LMAN2 – Lectin, mannose binding 2, Macaca mulatta

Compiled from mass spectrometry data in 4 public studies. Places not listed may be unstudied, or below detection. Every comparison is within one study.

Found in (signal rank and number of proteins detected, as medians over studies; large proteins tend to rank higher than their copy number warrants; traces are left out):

  pancreas [#200 of 5300 (1 study)]
  pituitary gland [#300 of 7200 (1 study)]
  stomach [#380 of 6600 (1 study)]
  liver [#380 of 4900 (1 study)]
  adrenal gland [#500 of 7100 (1 study)]
  cerebrospinal fluid [#190 of 750 (1 study)]
  cecum [#640 of 6500 (1 study)]
  thyroid gland [#570 of 5000 (1 study)]
  spleen [#660 of 6400 (1 study)]
  seminal plasma [#340 of 1600 (1 study)]
  ileocecum [#610 of 5300 (1 study)]
  duodenum [#660 of 5900 (1 study)]
  thymus [#760 of 6800 (1 study)]
  fallopian tube [#850 of 6400 (1 study)]
  lung [#880 of 6200 (1 study)]
  aortic arch [#800 of 4800 (1 study)]
  skin of back [#930 of 5300 (1 study)]
  uterus [#890 of 4800 (1 study)]
  ovary [#890 of 4400 (1 study)]
  kidney [#1100 of 5900 (1 study)]
  carotid artery [#1100 of 4500 (1 study)]
  femoral artery [#1000 of 3500 (1 study)]
  heart [#1000 of 3300 (1 study)]
  femoral vein [#1100 of 3300 (1 study)]
  hippocampus [#1700 of 5800 (1 study)]
  superior temporal gyrus [#1800 of 6000 (1 study)]
  hypothalamus [#1900 of 6100 (1 study)]
  facial skin [#1400 of 3400 (1 study)]
  supramarginal gyrus [#2100 of 6200 (1 study)]
  skeletal muscle [#1200 of 2000 (1 study)]
  frontal pole [#2200 of 6000 (1 study)]

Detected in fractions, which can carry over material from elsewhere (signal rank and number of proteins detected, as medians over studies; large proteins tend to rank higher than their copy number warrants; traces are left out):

  amniotic fluid, depleted of abundant proteins [#150 of 1300 (1 study)]